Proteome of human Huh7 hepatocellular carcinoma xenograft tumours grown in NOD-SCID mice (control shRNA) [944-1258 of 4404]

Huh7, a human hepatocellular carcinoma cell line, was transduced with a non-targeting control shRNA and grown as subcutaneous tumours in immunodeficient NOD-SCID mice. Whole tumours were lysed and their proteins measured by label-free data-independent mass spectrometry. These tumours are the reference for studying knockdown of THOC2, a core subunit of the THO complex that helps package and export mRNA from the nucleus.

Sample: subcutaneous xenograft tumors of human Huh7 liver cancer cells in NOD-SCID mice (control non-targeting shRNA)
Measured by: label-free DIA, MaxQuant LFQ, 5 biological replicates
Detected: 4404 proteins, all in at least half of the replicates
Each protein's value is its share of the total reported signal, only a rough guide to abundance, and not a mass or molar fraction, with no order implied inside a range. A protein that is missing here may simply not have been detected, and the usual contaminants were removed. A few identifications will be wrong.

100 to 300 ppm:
ACAA2
ACADM
ACIN1
ACOT13
ACOT7
ACSL4
ACTL6A
ACTN2
ACTR1A
ADSS2
AIMP1
AK4
ALDH1A1
ALDH1B1
ANKLE2
ANXA1
AP2A2
ARHGAP1
ARL6IP5
ARPC2
ARPC5
ASNS
ATAD3A
ATAD3B
ATOX1
ATP2A1
ATP5MK
ATP6V1B2
ATXN10
ATXN2L
B2M
BID
BIN1
BLVRB
BUB3
CALD1
CARHSP1
CD81
CDK1
CDKN2A/CDKN2B
CFL2
CHCHD3
CHD4
CHMP4A
CHMP5
CHTOP
CIAPIN1
CISD2
CLPP
CLTB
CMPK1
CNDP2
CNN3
CNPY2
COA3
COL12A1
COMT
COPB2
COPE
COPS3
COPS4
COPS8
CORO1A
CORO1C
COX6C
CPD
CPOX
CRKL
CRYAB
CSDE1
CTBP1
CYBA
DCTN1
DCTN2
DCTN3
DDX18
DDX6
DES
DHX37
DIABLO
DRAP1
DUT
DYNC1LI1
DYNLL2
DYNLRB1
EDC4
EEF1E1
EFHD2
EIF2S2
EIF3H
EIF3J
EIF3K
EIF3M
EIF4EBP1
EIF5
EIF5B
ENY2
EPB41
ERO1A
ETF1
FAF2
FAM162A
FARSA
FARSB
FGA
FKBP2
FUBP3
G6PD
GDI1
GLA
GMFB
GNG12
GNG5
GNL3
GOLGB1
GPX1
GRWD1
GSPT1
GSR
GSTM3
GTPBP4
HADHB
HAT1
HCFC1
HDAC1
HDAC2
HDDC2
HDGFL2
HDHD5
HDLBP
HEBP1
HLA-A
HMGCS1
HMGN5
HNRNPH2
HNRNPUL1
HNRNPUL2
HP
HSD17B4
HYDIN
IARS2
IDI1
IPO4
IRS4
ISOC1
ISOC2
ITGB1
JPT2
KIF5B
KPNA3
KTN1
LAMP1
LARP1
LASP1
LETM1
LRRC47
LSM2
LSM6
LSM7
LYAR
MAP4
MARS1
MCFD2
ME2
MESD
METAP2
MFAP5
MIX23
MTAP
MTHFD2
MYBBP1A
MYDGF
MYO5A
NAA10
NAA15
NARS1
NAXE
NDUFB11
NDUFS1
NDUFS8
NELFCD
NGDN
NHP2
NPTN
NSDHL
NSFL1C
NT5DC1
NUBP2
NUCB2
OSBP
OSTF1
PABPC4
PAFAH1B3
PC
PCBD1
PDCD6IP
PDXK
PELP1
PEX19
PFAS
PFKL
PFKM
PFN2
PGP
PICALM
PLEC
PLXNA1
PNN
POLDIP2
POLE3
POLR2E
PPIF
PPIL1
PPM1G
PPP1CB
PPP1CC
PPP1R14B
PPP2CA
PRPSAP2
PSMC1
PSMC2
PSMD1
PSMD12
PSMD14
PSMD8
PSMF1
PTPA
PTX3
PYCR2
RALB
RALY
RBM25
RBM4
RBX1
RCN2
RDX
RLIG1
RNH1
RNPS1
RPA1
RPL36A
RRM1
RRP12
RSRC2
S100A13
SAE1
SAFB
SAP18
SCAMP3
SCARB2
SCCPDH
SCP2
SEC13
SEC23A
SEC61A1
SEC63
SEPTIN11
SEPTIN9
SERPINB6
SF3A3
SF3B4
SF3B5
SF3B6
SGTA
SH3BGRL
SLC16A1
SLC25A10
SLC25A4
SLIRP
SMARCC1
SMNDC1
SMS
SMU1
SNCA
SNRNP40
SNRPB2
SNW1
SNX2
SRPRB
SRRM1
STT3A
STX12
SURF4
TACO1
TAF15
TIMM44
TIMM50
TIMM8B
TMEM109
TMEM33
TOMM40
TOP2A
TPD52
TPR
TRA2A
TSNAX
TUBB4A
TXLNA
TXN2
UBE2K
UBL5
UBQLN1
UCHL5
UNC45A
UTP18
VAMP3
VAPB
VARS1
VPS35
VTA1
WBP11
YTHDF2
ZC3H13
ZNRD2
ZRANB2